# Caenorhabditis elegans DeHydrogenases, Short chain (CELE_Y47G6A.22)

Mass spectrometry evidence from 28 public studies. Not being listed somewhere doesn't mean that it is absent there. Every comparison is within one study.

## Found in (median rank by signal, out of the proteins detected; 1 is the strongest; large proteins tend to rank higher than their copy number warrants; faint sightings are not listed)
- dauer larva [no. 470 of 3100 (1 study)]
- whole body [no. 500 of 3300 (8 studies, middle half 440 to 1000)]
- whole organism [no. 630 of 4100 (6 studies, 300 to 1200)]
- whole animal [no. 710 of 4700 (4 studies, 310 to 730)]
- intestine [no. 600 of 2100 (1 study)]
- larva [no. 810 of 3300 (1 study)]
- gonad [no. 740 of 2500 (1 study)]
- adult worm [no. 710 of 2100 (1 study)]
- L4 larva [no. 680 of 1700 (1 study)]
- whole worm [no. 680 of 1400 (1 study)]
- young adult [no. 1600 of 5200 (2 studies, 1200 to 2000)]
- embryo [no. 1300 of 1900 (1 study)]

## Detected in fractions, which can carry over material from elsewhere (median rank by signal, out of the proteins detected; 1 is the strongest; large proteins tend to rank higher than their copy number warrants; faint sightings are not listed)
- whole-animal lysate, soluble fraction [no. 340 of 4000 (1 study)]
- whole-animal lysate, insoluble fraction [no. 310 of 2700 (1 study)]
- whole animal, insoluble fraction [no. 510 of 3900 (1 study)]

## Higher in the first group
- adult day 5 vs adult day 1, in single whole adult Caenorhabditis elegans worms: 1.6× (n=11)
- daf-2(e1370) vs wild type, both at day 15 of adulthood, in whole adult C. elegans worms: 1.6× (n=4)

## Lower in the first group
- L3 larvae (exiting dauer) vs dauer larvae, in whole daf-2(e1370) mutant Caenorhabditis elegans larvae: 2.7× (n=3)
- day 6 vs day 0, wild type, in insoluble protein aggregates from Caenorhabditis elegans: 2× (n=3)
- day 15 vs day 1 of adulthood, wild type, in whole adult C. elegans worms: 1.9× (n=4)
- 200 µg/mL silica nanoparticles vs water mock control, in whole 4-day-old adult Caenorhabditis elegans EG1285 unc-47p::GFP GABAergic reporter worms: 1.6× (n=6)

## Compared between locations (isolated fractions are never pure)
- gonad vs intestine, single-worm tissue, in Caenorhabditis elegans: 1.7× lower (n=6)
- gonad vs intestine, tissue pooled from five worms, in Caenorhabditis elegans: 2.3× lower (n=4)